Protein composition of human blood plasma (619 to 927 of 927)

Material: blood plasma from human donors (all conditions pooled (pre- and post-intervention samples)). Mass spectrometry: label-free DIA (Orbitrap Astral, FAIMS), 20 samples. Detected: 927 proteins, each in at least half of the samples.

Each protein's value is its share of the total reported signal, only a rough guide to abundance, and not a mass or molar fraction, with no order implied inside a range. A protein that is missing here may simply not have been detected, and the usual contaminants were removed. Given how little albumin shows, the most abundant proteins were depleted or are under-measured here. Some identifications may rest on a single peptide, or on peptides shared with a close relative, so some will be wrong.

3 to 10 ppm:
gene	accession	description
ACO2	Q99798	Aconitate hydratase, mitochondrial
ACTN1	P12814	Alpha-actinin-1
ACTN4	O43707	Alpha-actinin-4
ACTR2	P61160	Actin-related protein 2
ACTR3	P61158	Actin-related protein 3
ADGRG2	Q8IZP9	Adhesion G-protein coupled receptor G2
AGA	P20933	N(4)-(beta-N-acetylglucosaminyl)-L-asparaginase
AHCY	P23526	Adenosylhomocysteinase
AK1	P00568	Adenylate kinase isoenzyme 1
ALDOC	P09972	Fructose-bisphosphate aldolase C
AMY1A	P04745	Alpha-amylase 1
AMY2A	P04746	Pancreatic alpha-amylase
ANKRD27	Q96NW4	Ankyrin repeat domain-containing protein 27
ARHGDIA	P52565	Rho GDP-dissociation inhibitor 1
ARPC2	O15144	Actin-related protein 2/3 complex subunit 2
ART3	Q13508	Ecto-ADP-ribosyltransferase 3
ATF6B	Q99941	Cyclic AMP-dependent transcription factor ATF-6 beta
ATIC	P31939	Bifunctional purine biosynthesis protein ATIC
AXDND1	Q5T1B0	Axonemal dynein light chain domain-containing protein 1
BASP1	P80723	Brain acid soluble protein 1
CAPN1	P07384	Calpain-1 catalytic subunit
CAPZA1	P52907	F-actin-capping protein subunit alpha-1
CBLN4	Q9NTU7	Cerebellin-4
CCDC18	Q5T9S5	Coiled-coil domain-containing protein 18
CCDC80	Q76M96	Coiled-coil domain-containing protein 80
CCT7	Q99832	T-complex protein 1 subunit eta
CD93	Q9NPY3	Complement component C1q receptor
CDH11	P55287	Cadherin-11
CDH6	P55285	Cadherin-6
CHAD	O15335	Chondroadherin
CIR1	Q86X95	Corepressor interacting with RBPJ 1
CLIC1	O00299	Chloride intracellular channel protein 1
COL15A1	P39059	Collagen alpha-1(XV) chain
COL2A1	P02458	Collagen alpha-1(II) chain
COPG2	Q9UBF2	Coatomer subunit gamma-2
CORO1A	P31146	Coronin-1A
CPQ	Q9Y646	Carboxypeptidase Q
CR1	P17927	Complement receptor type 1
CST6	Q15828	Cystatin-M
CTBS	Q01459	Di-N-acetylchitobiase
CTHRC1	Q96CG8	Collagen triple helix repeat-containing protein 1
CTSA	P10619	Lysosomal protective protein
CTSB	P07858	Cathepsin B
CTSG	P08311	Cathepsin G
CTSH	P09668	Pro-cathepsin H
CTSL	P07711	Procathepsin L
CTSZ	Q9UBR2	Cathepsin Z
DBI	P07108	Acyl-CoA-binding protein
DCXR	Q7Z4W1	L-xylulose reductase
DKK3	Q9UBP4	Dickkopf-related protein 3
DMKN	Q6E0U4	Dermokine
EFEMP2	O95967	EGF-containing fibulin-like extracellular matrix protein 2
ENDOD1	O94919	Endonuclease domain-containing 1 protein
ENO2	P09104	Gamma-enolase
ENTPD5	O75356	Nucleoside diphosphate phosphatase ENTPD5
ERAP2	Q6P179	Endoplasmic reticulum aminopeptidase 2
EXT1	Q16394	Exostosin-1
EXT2	Q93063	Exostosin-2
F8	P00451	Coagulation factor VIII
FABP1	P07148	Fatty acid-binding protein, liver
FABP4	P15090	Fatty acid-binding protein, adipocyte
FGL2	Q14314	Fibroleukin
FKBP1A	P62942	Peptidyl-prolyl cis-trans isomerase FKBP1A
GALC	P54803	Galactocerebrosidase
GALNT2	Q10471	Polypeptide N-acetylgalactosaminyltransferase 2
GBE1	Q04446	1,4-alpha-glucan-branching enzyme
GCLC	P48506	Glutamate--cysteine ligase catalytic subunit
GDI1	P31150	Rab GDP dissociation inhibitor alpha
GDI2	P50395	Rab GDP dissociation inhibitor beta
GFUS	Q13630	GDP-L-fucose synthase
GLO1	Q04760	Lactoylglutathione lyase
GNB1/GNB2	P62873	Guanine nucleotide-binding protein G(I)/G(S)/G(T) subunit beta-1
GP6	Q9HCN6	Platelet glycoprotein VI
GPI	P06744	Glucose-6-phosphate isomerase
GPT	P24298	Alanine aminotransferase 1
GRN	P28799	Progranulin
GSR	P00390	Glutathione reductase, mitochondrial
GSS	P48637	Glutathione synthetase
H3-3A	P84243	Histone H3.3
HAMP	P81172	Hepcidin
HEG1	Q9ULI3	Protein HEG homolog 1
HNRNPA1	P09651	Heterogeneous nuclear ribonucleoprotein A1
HNRNPA2B1	P22626	Heterogeneous nuclear ribonucleoproteins A2/B1
HPSE	Q9Y251	Heparanase
HSPA13	P48723	Heat shock 70 kDa protein 13
HSPA4	P34932	Heat shock 70 kDa protein 4
HSPD1	P10809	60 kDa heat shock protein, mitochondrial
HTRA1	Q92743	Serine protease HTRA1
HYOU1	Q9Y4L1	Hypoxia up-regulated protein 1
IDH1	O75874	Isocitrate dehydrogenase [NADP] cytoplasmic
IGDCC4	Q8TDY8	Immunoglobulin superfamily DCC subclass member 4
IGHE	P01854	Immunoglobulin heavy constant epsilon
IGHV3-13	P01766	Immunoglobulin heavy variable 3-13
IGHV3-64	A0A075B6Q5	Immunoglobulin heavy variable 3-64
IGHV5-10-1	A0A0J9YXX1	Immunoglobulin heavy variable 5-10-1
IGLV4-3	A0A075B6K6	Immunoglobulin lambda variable 4-3
ILK	Q13418	Scaffold protein ILK
IPO11	Q9UI26	Importin-11
ITGA2B	P08514	Integrin alpha-IIb
ITGAM	P11215	Integrin alpha-M
ITGB3	P05106	Integrin beta-3
KATNAL2	Q8IYT4	Katanin p60 ATPase-containing subunit A-like 2
LAMC1	P11047	Laminin subunit gamma-1
LASP1	Q14847	LIM and SH3 domain protein 1
LILRA3	Q8N6C8	Leukocyte immunoglobulin-like receptor subfamily A member 3
LIMS1	P48059	LIM and senescent cell antigen-like-containing domain protein 1
LMAN1	P49257	Protein ERGIC-53
LTBP2	Q14767	Latent-transforming growth factor beta-binding protein 2
MAN2A2	P49641	Alpha-mannosidase 2x
MAP7	Q14244	Ensconsin
MARCKS	P29966	Myristoylated alanine-rich C-kinase substrate
MB	P02144	Myoglobin
MEGF10	Q96KG7	Multiple epidermal growth factor-like domains protein 10
MEGF8	Q7Z7M0	Multiple epidermal growth factor-like domains protein 8
MET	P08581	Hepatocyte growth factor receptor
MMP14	P50281	Matrix metalloproteinase-14
MPO	P05164	Myeloperoxidase
MTHFD1	P11586	C-1-tetrahydrofolate synthase, cytoplasmic
MTPN	P58546	Myotrophin
MYH9	P35579	Myosin-9
MYL6B/MYL6	P14649	Myosin light chain 6B
NANP	Q8TBE9	N-acylneuraminate-9-phosphatase
NEGR1	Q7Z3B1	Neuronal growth regulator 1
NELL2	Q99435	Protein kinase C-binding protein NELL2
NEO1	Q92859	Neogenin
NIF3L1	Q9GZT8	NIF3-like protein 1
NME1	P15531	Nucleoside diphosphate kinase A
NOTCH2	Q04721	Neurogenic locus notch homolog protein 2
NPC2	P61916	NPC intracellular cholesterol transporter 2
NPPA	P01160	Natriuretic peptides A
NPTX1	Q15818	Neuronal pentraxin-1
NPTX2	P47972	Neuronal pentraxin-2
NSF	P46459	Vesicle-fusing ATPase
NTM	Q9P121	Neurotrimin
NUCB1	Q02818	Nucleobindin-1
PAFAH1B2	P68402	Platelet-activating factor acetylhydrolase IB subunit alpha2
PCMT1	P22061	Protein-L-isoaspartate(D-aspartate) O-methyltransferase
PDLIM1	O00151	PDZ and LIM domain protein 1
PEBP1	P30086	Phosphatidylethanolamine-binding protein 1
PECAM1	P16284	Platelet endothelial cell adhesion molecule
PEDS1	A5PLL7	Plasmanylethanolamine desaturase 1
PFKFB1	P16118	6-phosphofructo-2-kinase/fructose-2,6-bisphosphatase 1
PFKL	P17858	ATP-dependent 6-phosphofructokinase, liver type
PFKM	P08237	ATP-dependent 6-phosphofructokinase, muscle type
PGD	P52209	6-phosphogluconate dehydrogenase, decarboxylating
PGLYRP1	O75594	Peptidoglycan recognition protein 1
PLS3	P13797	Plastin-3
PLXNB1	O43157	Plexin-B1
PNP	P00491	Purine nucleoside phosphorylase
PRAP1	Q96NZ9	Proline-rich acidic protein 1
PRKCSH	P14314	Glucosidase 2 subunit beta
PSMA1	P25786	Proteasome subunit alpha type-1
PSMA5	P28066	Proteasome subunit alpha type-5
PSMB2	P49721	Proteasome subunit beta type-2
PSMB5	P28074	Proteasome subunit beta type-5
PVR	P15151	Poliovirus receptor
RAB10	P61026	Ras-related protein Rab-10
RAC2	P15153	Ras-related C3 botulinum toxin substrate 2
RAN	P62826	GTP-binding nuclear protein Ran
REG3A	Q06141	Regenerating islet-derived protein 3-alpha
RELN	P78509	Reelin
RETN	Q9HD89	Resistin
RHOC/RHOA	P08134	Rho-related GTP-binding protein RhoC
RNH1	P13489	Ribonuclease inhibitor
RPL38	P63173	Large ribosomal subunit protein eL38
S100A12	P80511	Protein S100-A12
SCGB1A1	P11684	Uteroglobin
SELENBP1	Q13228	Methanethiol oxidase
SERPINB1	P30740	Leukocyte elastase inhibitor
SERPINE1	P05121	Plasminogen activator inhibitor 1
SH3BGRL3	Q9H299	SH3 domain-binding glutamic acid-rich-like protein 3
SKP1	P63208	S-phase kinase-associated protein 1
SLC25A5	P05141	ADP/ATP translocase 2
SLTM	Q9NWH9	SAFB-like transcription modulator
SMPDL3A	Q92484	Cyclic GMP-AMP phosphodiesterase SMPDL3A
SNED1	Q8TER0	Sushi, nidogen and EGF-like domain-containing protein 1
SPON1	Q9HCB6	Spondin-1
SPTB	P11277	Spectrin beta chain, erythrocytic
SPTBN1	Q01082	Spectrin beta chain, non-erythrocytic 1
SSC5D	A1L4H1	Soluble scavenger receptor cysteine-rich domain-containing protein SSC5D
ST13/ST13P4	P50502	Hsc70-interacting protein
ST6GAL1	P15907	Beta-galactoside alpha-2,6-sialyltransferase 1
STIP1	P31948	Stress-induced-phosphoprotein 1
SYN1	P17600	Synapsin-1
TFPI	P10646	Tissue factor pathway inhibitor
TIE1	P35590	Tyrosine-protein kinase receptor Tie-1
TMEM132D	Q14C87	Transmembrane protein 132D
TNN	Q9UQP3	Tenascin-N
TUBA8	Q9NY65	Tubulin alpha-8 chain
UBA1	P22314	Ubiquitin-like modifier-activating enzyme 1
UGP2	Q16851	UTP--glucose-1-phosphate uridylyltransferase
VAT1	Q99536	Synaptic vesicle membrane protein VAT-1 homolog
VCAN	P13611	Versican core protein
VCP	P55072	Transitional endoplasmic reticulum ATPase
VIM	P08670	Vimentin
VPREB1	P12018	Immunoglobulin iota chain
WARS1	P23381	Tryptophan--tRNA ligase, cytoplasmic
YWHAG	P61981	14-3-3 protein gamma

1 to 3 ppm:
symbol	accession	name
ACTA2/ACTG2	P62736	Actin, aortic smooth muscle
ADAMDEC1	O15204	ADAM DEC1
ADAMTSL2	Q86TH1	ADAMTS-like protein 2
ANK1	P16157	Ankyrin-1
APEH	P13798	Acylamino-acid-releasing enzyme
ARPC1B	O15143	Actin-related protein 2/3 complex subunit 1B
ART4	Q93070	Ecto-ADP-ribosyltransferase 4
ASCC3	Q8N3C0	Activating signal cointegrator 1 complex subunit 3
BLVRA	P53004	Biliverdin reductase A
CA6	P23280	Carbonic anhydrase 6
CAND1	Q86VP6	Cullin-associated NEDD8-dissociated protein 1
CAPN2	P17655	Calpain-2 catalytic subunit
CASP8	Q14790	Caspase-8
CCL16	O15467	C-C motif chemokine 16
CCT4	P50991	T-complex protein 1 subunit delta
CCT6A	P40227	T-complex protein 1 subunit zeta
CD84	Q9UIB8	SLAM family member 5
CD99	P14209	CD99 antigen
CDHR2	Q9BYE9	Cadherin-related family member 2
CEP120	Q8N960	Centrosomal protein of 120 kDa
CEP350	Q5VT06	Centrosome-associated protein 350
CNTFR	P26992	Ciliary neurotrophic factor receptor subunit alpha
CPA1	P15085	Carboxypeptidase A1
CRHBP	P24387	Corticotropin-releasing factor-binding protein
CSF1	P09603	Macrophage colony-stimulating factor 1
ECI1	P42126	Enoyl-CoA delta isomerase 1, mitochondrial
EEF1A1/EEF1A1P5	P68104	Elongation factor 1-alpha 1
EEF2	P13639	Elongation factor 2
ESD	P10768	S-formylglutathione hydrolase
EZR	P15311	Ezrin
FCGRT	P55899	IgG receptor FcRn large subunit p51
GJB6	O95452	Gap junction beta-6 protein
GMPR	P36959	GMP reductase 1
GNAI2/GNAI3/GNAI1	P04899	Guanine nucleotide-binding protein G(i) subunit alpha-2
GP9	P14770	Platelet glycoprotein IX
GPD1	P21695	Glycerol-3-phosphate dehydrogenase [NAD(+)], cytoplasmic
H1-4/H1-3/H1-2/…	P10412	Histone H1.4
HFM1	A2PYH4	Probable ATP-dependent DNA helicase HFM1
HINT1	P49773	Adenosine 5'-monophosphoramidase HINT1
HMCN1	Q96RW7	Hemicentin-1
IGLV5-52	A0A0A0MRZ9	Immunoglobulin lambda variable 5-52
LGALS1	P09382	Galectin-1
LGALSL	Q3ZCW2	Galectin-related protein
LPL	P06858	Lipoprotein lipase
LRCH2	Q5VUJ6	Leucine-rich repeat and calponin homology domain-containing protein 2
LRRC4B	Q9NT99	Leucine-rich repeat-containing protein 4B
MAN2B2	Q9Y2E5	Epididymis-specific alpha-mannosidase
MANBA	O00462	Beta-mannosidase
ME1	P48163	NADP-dependent malic enzyme
NAPB	Q9H115	Beta-soluble NSF attachment protein
NCAN	O14594	Neurocan core protein
NME2P1/NME2	O60361	Putative nucleoside diphosphate kinase
NR0B1	P51843	Nuclear receptor subfamily 0 group B member 1
NTRK2	Q16620	BDNF/NT-3 growth factors receptor
OPHN1	O60890	Oligophrenin-1
PA2G4	Q9UQ80	Proliferation-associated protein 2G4
PARVB	Q9HBI1	Beta-parvin
PCDH9	Q9HC56	Protocadherin-9
PCSK6	P29122	Proprotein convertase subtilisin/kexin type 6
PDGFRB	P09619	Platelet-derived growth factor receptor beta
PGLS	O95336	6-phosphogluconolactonase
PGM1	P36871	Phosphoglucomutase-1
POMGNT1	Q8WZA1	Protein O-linked-mannose beta-1,2-N-acetylglucosaminyltransferase 1
PRL	P01236	Prolactin
PROB1	E7EW31	Proline-rich basic protein 1
PRTN3	P24158	Myeloblastin
PSMA6	P60900	Proteasome subunit alpha type-6
PSMB3	P49720	Proteasome subunit beta type-3
PSMB4	P28070	Proteasome subunit beta type-4
PTPRZ1	P23471	Receptor-type tyrosine-protein phosphatase zeta
S100A11	P31949	Protein S100-A11
SELE	P16581	E-selectin
SEMA4B	Q9NPR2	Semaphorin-4B
SEMA7A	O75326	Semaphorin-7A
SEPTIN6/SEPTIN8/SEPTIN11	Q14141	Septin-6
SH3BGRL	O75368	Adapter SH3BGRL
SMU1	Q2TAY7	WD40 repeat-containing protein SMU1
SNCA	P37840	Alpha-synuclein
SPTBN2	O15020	Spectrin beta chain, non-erythrocytic 2
ST6GALNAC1	Q9NSC7	Alpha-N-acetylgalactosaminide alpha-2,6-sialyltransferase 1
TGFBR3	Q03167	Transforming growth factor beta receptor type 3
THBS2	P35442	Thrombospondin-2
THY1	P04216	Thy-1 membrane glycoprotein
TIMP3	P35625	Metalloproteinase inhibitor 3
TOR1AIP1	Q5JTV8	Torsin-1A-interacting protein 1
TUBA4A	P68366	Tubulin alpha-4A chain
TXN	P10599	Thioredoxin
UBE2L3	P68036	Ubiquitin-conjugating enzyme E2 L3
VASP	P50552	Vasodilator-stimulated phosphoprotein
YWHAB	P31946	14-3-3 protein beta/alpha
ZYX	Q15942	Zyxin

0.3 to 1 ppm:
gene	accession	description
ATF6	P18850	Cyclic AMP-dependent transcription factor ATF-6 alpha
CBR3/CBR1	O75828	Carbonyl reductase [NADPH] 3
CCT3	P49368	T-complex protein 1 subunit gamma
DCN	P07585	Decorin
GKN1	Q9NS71	Gastrokine-1
KRT20	P35900	Keratin, type I cytoskeletal 20
KRTDAP	P60985	Keratinocyte differentiation-associated protein
MGP	P08493	Matrix Gla protein
MTCH2	Q9Y6C9	Mitochondrial carrier homolog 2
NAPRT	Q6XQN6	Nicotinate phosphoribosyltransferase
PIK3IP1	Q96FE7	Phosphoinositide-3-kinase-interacting protein 1
PYGB	P11216	Glycogen phosphorylase, brain form
PYGM	P11217	Glycogen phosphorylase, muscle form
RECK	O95980	Reversion-inducing cysteine-rich protein with Kazal motifs
RPLP2	P05387	Large ribosomal subunit protein P2
SDF4	Q9BRK5	45 kDa calcium-binding protein
SNAP91	O60641	Clathrin coat assembly protein AP180
TG	P01266	Thyroglobulin
UBE2V1	Q13404	Ubiquitin-conjugating enzyme E2 variant 1
XPNPEP2	O43895	Xaa-Pro aminopeptidase 2